## Mus musculus Dynein axonemal assembly factor 9 (Dnaaf9) [Q7TT23]

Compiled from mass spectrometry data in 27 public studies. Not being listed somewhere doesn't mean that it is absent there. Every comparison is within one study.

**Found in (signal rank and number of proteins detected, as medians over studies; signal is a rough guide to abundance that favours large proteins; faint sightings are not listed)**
- round spermatids: rank 2300 of 6100 (2 studies, 2200 to 2400)
- testis: rank 3000 of 7200 (5 studies, 1300 to 5800)
- cortical neurons (Mus musculus with West Nile virus): rank 2500 of 4800 (1 study)
- posterior presomitic mesoderm: rank 3300 of 7800 (1 study)
- somites: rank 3300 of 7800 (1 study)
- anterior presomitic mesoderm: rank 3600 of 7800 (1 study)
- brown adipose tissue: rank 2900 of 4700 (1 study)
- glomeruli: rank 4400 of 9700 (1 study)
- ML-1 cells: rank 3800 of 7000 (1 study)
- adipose tissue: rank 4000 of 6500 (1 study)
- tenocytes: rank 4000 of 6200 (1 study)
- podocytes: rank 4500 of 7400 (1 study)
- spermatocytes: rank 4600 of 7000 (1 study)
- brain: rank 5200 of 8900 (2 studies, 3600 to 6900)
- primary neurons: rank 5300 of 9200 (1 study)
- brain endothelial cells: rank 4800 of 7200 (1 study)
- embryonic fibroblasts: rank 5400 of 8800 (3 studies, 1500 to 5800)
- lung: rank 5600 of 9100 (2 studies, 4500 to 6700)
- kidney: rank 5900 of 9400 (2 studies, 4900 to 6900)

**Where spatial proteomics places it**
- cytoplasm: liver

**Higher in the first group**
- mouse EPP2 pancreatic cancer cells with doxycycline-induced Cas9 | Elp3 knockout vs control, both DMSO | 1.7x (n=5)
- mouse EPP2 pancreatic cancer cells with doxycycline-induced Cas9 | 50 nM rapamycin (40 h) vs DMSO in control cells | 2.1x (n=5)
- mouse EPP2 pancreatic cancer cells with doxycycline-induced Cas9 | Ctu1 knockout vs control, both with 50 nM rapamycin | 1.5x (n=5)
- mouse EPP2 pancreatic cancer cells with doxycycline-induced Cas9 | Elp3 knockout vs control, both with 50 nM rapamycin | 1.6x (n=5); this study has 2 more such comparisons
- sorted male germ cells from mouse testis | early pachytene vs zygotene spermatocytes | 1.9x (n=3)

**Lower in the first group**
- mouse Hepa1-6 hepatoma cells | 6-AN/Cys@ZIF-8 (24 h) vs untreated | 1.5x (n=4)
- testis of 11-month-old male mice | human aromatase overexpression (AROM+) vs wild type | 1.6x (n=3)
- testes of adult mice | Mov10l1 conditional knockout vs littermate control | 3x (n=5)
- testis of six-week-old male C57 mice | NHWD870 (4 mg/kg, 3 weeks) vs untreated | 1.4x (n=3)